# hsp-16.1 – Heat shock protein Hsp-16.1/Hsp-16.11 in Caenorhabditis elegans

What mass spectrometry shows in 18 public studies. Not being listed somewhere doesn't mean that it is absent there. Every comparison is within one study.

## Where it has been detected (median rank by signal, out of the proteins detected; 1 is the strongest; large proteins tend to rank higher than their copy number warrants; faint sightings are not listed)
  whole worm  #540 of 1400 (1 study)
  whole animal  #960 of 4300 (3 studies, 610 to 2800)
  whole body  #1500 of 5100 (5 studies, 540 to 3000)
  whole organism  #1800 of 3500 (3 studies, 300 to 2000)
  L4 larva  #2100 of 3800 (2 studies, 520 to 3700)
  young adult  #3600 of 5400 (1 study)

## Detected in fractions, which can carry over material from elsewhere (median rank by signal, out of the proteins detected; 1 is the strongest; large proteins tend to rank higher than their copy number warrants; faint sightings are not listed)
  whole-animal lysate, insoluble fraction  #740 of 2700 (1 study)

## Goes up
  insoluble protein aggregates from Caenorhabditis elegans; day 6 vs day 0, wild type: 320x (n=3)
  whole Caenorhabditis elegans worms; ufd-3 mutant vs wild type: 4.6x (n=3)
  whole adult C. elegans worms; day 15 vs day 1 of adulthood, wild type: 3.6x (n=4)
  whole day 5 adult Caenorhabditis elegans worms; rpn-6 RNAi vs empty vector RNAi: quantified only in rpn-6 RNAi (n=3)
  whole day-5 adult Caenorhabditis elegans (smg-1 background strain PD8120) grown at 25°C; D76N β2-microglobulin expression vs control strain: 2.7x (n=3)
  1-day-old adult Caenorhabditis elegans wild-type worms; cisplatin (300 ug/ml, 6 h) vs untreated: 9.3x (n=4)
  1-day-old adult Caenorhabditis elegans sek-1 mutant worms; cisplatin (300 ug/ml, 6 h) vs untreated, in sek-1 mutants: 6.1x (n=4)

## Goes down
  insoluble fraction of lysate from non-synchronized hsp-17 deletion Caenorhabditis elegans heated at 37 °C; added Sip1 vs no added chaperone: 2x (n=4)
  whole 4-day-old adult Caenorhabditis elegans EG1285 unc-47p::GFP GABAergic reporter worms; 200 µg/mL silica nanoparticles vs water mock control: 1.5x (n=6)
  whole wild-type Caenorhabditis elegans worms grown on E. coli; metformin (100 mM) vs untreated, in wild-type worms: 2x (n=3)

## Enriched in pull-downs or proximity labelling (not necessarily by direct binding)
  immunoprecipitates from wild-type Caenorhabditis elegans at day 5 of adulthood; anti-Lys48-linked polyubiquitin IP vs anti-FLAG control IP: 5.4x (n=3)
  antiserum co-immunoprecipitations from lysate of mixed-stage Caenorhabditis elegans worms; Sip1 pull-down vs pre-immune serum control, at 20 °C: 21x (n=3)
  antiserum co-immunoprecipitations from lysate of mixed-stage Caenorhabditis elegans worms; Hsp16.2 pull-down vs pre-immune serum control, at 20 °C: 9.7x (n=3)
  antiserum co-immunoprecipitations from lysate of mixed-stage Caenorhabditis elegans worms; Sip1 pull-down vs pre-immune serum control, at 37 °C: 3.6x (n=3)
  antiserum co-immunoprecipitations from lysate of mixed-stage Caenorhabditis elegans worms; Hsp16.2 pull-down vs pre-immune serum control, at 37 °C: 3.1x (n=3)
  anti-amyloid-beta (6E10) immunoprecipitates from lysates of whole Caenorhabditis elegans expressing wrmScarlet in muscle; amyloid-beta 1-42 reporter strain vs wrmScarlet-only control strain, anti-amyloid-beta immunoprecipitation: 32x (n=3)
  streptavidin pull-downs from young adult Caenorhabditis elegans with transgenes expressed in body wall muscle; UNC-45-miniTurbo proximity labelling vs UNC-45-FLAG negative control: 4.1x (n=5)
  streptavidin pull-downs from young adult Caenorhabditis elegans with transgenes expressed in body wall muscle; UNC-45-miniTurbo proximity labelling vs muscle cytosolic TurboID: quantified only in UNC-45 miniTurbo (n=5)

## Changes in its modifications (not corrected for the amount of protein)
  K142 ubiquitination (diGly remnant on lysine) (P34696): whole day-5 adult Caenorhabditis elegans worms; rpn-6 RNAi vs empty-vector RNAi: 3.1x higher (n=3)